CELE_Y55F3BR.6 – SHSP domain-containing protein, Caenorhabditis elegans [A0A1I6CMC9]

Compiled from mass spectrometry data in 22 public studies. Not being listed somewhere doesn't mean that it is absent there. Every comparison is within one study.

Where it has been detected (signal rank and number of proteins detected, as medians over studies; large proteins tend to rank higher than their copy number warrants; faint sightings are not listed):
  whole animal | no. 1200 of 4700 (4 studies, 940 to 2000)
  dauer larva | no. 1100 of 3100 (1 study)
  whole organism | no. 1400 of 4500 (5 studies, 790 to 1800)
  whole body | no. 1600 of 5100 (5 studies, 1100 to 2100)
  adult worm | no. 1000 of 1900 (1 study)
  young adult | no. 3400 of 5200 (2 studies, 3100 to 3600)

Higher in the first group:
  single whole adult Caenorhabditis elegans worms; adult day 10 vs adult day 1: 1.8-fold (n=10)
  single whole aged Caenorhabditis elegans worms; mobility class C vs mobility class B: 1.5-fold (n=10)
  insoluble protein aggregates from Caenorhabditis elegans; day 6 vs day 0, wild type: 3.1-fold (n=3)
  soluble fraction of lysate from non-synchronized hsp-17 deletion Caenorhabditis elegans heated at 37 °C; added Sip1 vs no added chaperone: 1.6-fold (n=4)
  whole adult Caenorhabditis elegans worms fed E. coli HT115; adult day 12 vs adult day 2, both control RNAi: 2-fold (n=5)
  1-day-old adult Caenorhabditis elegans wild-type worms; cisplatin (300 ug/ml, 6 h) vs untreated: 1.4-fold (n=4)

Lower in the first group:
  whole day 5 adult Caenorhabditis elegans worms; rpn-6 RNAi vs empty vector RNAi: quantified only in Vector RNAi (n=3)

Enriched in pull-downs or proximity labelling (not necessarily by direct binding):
  streptavidin pull-downs of biotinylated proteins from whole Caenorhabditis elegans animals; DAF-16::TurboID pull-down vs control line pull-down, wild-type background: 2200-fold (n=3)
  streptavidin pull-downs of biotinylated proteins from whole Caenorhabditis elegans animals; DAF-16::TurboID pull-down in daf-2(e1370) vs control line pull-down: 1600-fold (n=3)
  TurboID proximity-labelling pull-downs from adult Caenorhabditis elegans; TurboID::NPP-14 pull-down vs TurboID::PIE-1 3'UTR control: 21-fold (n=3)